**trol – Terribly reduced optic lobes, isoform AT in Drosophila melanogaster**

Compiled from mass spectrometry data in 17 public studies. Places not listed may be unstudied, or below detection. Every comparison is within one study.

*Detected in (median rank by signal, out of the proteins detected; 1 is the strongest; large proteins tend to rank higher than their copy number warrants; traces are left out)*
- trachea: #2 of 700 (1 study)
- midgut: #11 of 1400 (3 studies, 3 to 460)
- testis: #61 of 5700 (1 study)
- head: #260 of 5300 (3 studies, 29 to 430)
- flight muscle: #230 of 2200 (1 study)
- whole body: #390 of 3100 (3 studies, 170 to 880)
- female reproductive tract: #410 of 1700 (1 study)
- larva: #1100 of 5100 (2 studies, 490 to 1700)
- male accessory gland: #840 of 1500 (1 study)
- prepupa: #2100 of 6900 (1 study)

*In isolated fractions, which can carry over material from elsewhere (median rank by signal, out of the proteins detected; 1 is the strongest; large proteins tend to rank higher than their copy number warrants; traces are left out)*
- brain, mitochondria: #74 of 2000 (1 study)

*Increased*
- POLγ exonuclease-deficient mtDNA mutator vs tamas wild-type control, in whole third instar Drosophila melanogaster larvae: 2.3x (n=4)

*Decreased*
- P. entomophila infection (6 h) vs uninfected, in dissected guts of adult male Drosophila melanogaster: 2.3x (n=5)
- P. entomophila infection (16 h) vs uninfected, in dissected guts of adult male Drosophila melanogaster: 4.7x (n=5)
- P. entomophila infection (16 h) vs uninfected, in dissected guts of adult female Drosophila melanogaster: 5.5x (n=5)
- salm knockdown vs wild type, in indirect flight muscles of adult Drosophila melanogaster: 1.5x (n=2)
- heterozygous dilp1 mutation vs mtDNA mutator alone, in whole third instar Drosophila melanogaster larvae: 2.6x (n=4)

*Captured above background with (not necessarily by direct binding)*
- Golgi Mgat2-TurboID vs cytosolic V5-TurboID labeling, in NeutrAvidin pull-downs of biotinylated proteins from fat body of Drosophila melanogaster larvae 6 h after wing imaginal disc ablation: 6.5x (n=3)
- ER BirA*G3-ER vs cytosolic V5-TurboID labeling, in NeutrAvidin pull-downs of biotinylated proteins from fat body of Drosophila melanogaster larvae 6 h after wing imaginal disc ablation: 20x (n=3)
- Golgi Mgat2-TurboID vs cytosolic V5-TurboID labeling, in NeutrAvidin pull-downs of biotinylated proteins from fat body of Drosophila melanogaster larvae 0 h after wing imaginal disc ablation: 9.4x (n=3)
- ER BirA*G3-ER vs cytosolic V5-TurboID labeling, in NeutrAvidin pull-downs of biotinylated proteins from fat body of Drosophila melanogaster larvae 0 h after wing imaginal disc ablation: 14x (n=3)
- Golgi Mgat2-TurboID vs cytosolic V5-TurboID, in biotinylated proteins pulled down from larval hemolymph of Drosophila melanogaster expressing a biotin ligase in the fat body: quantified only in Golgi Mgat2-TurboID (n=3)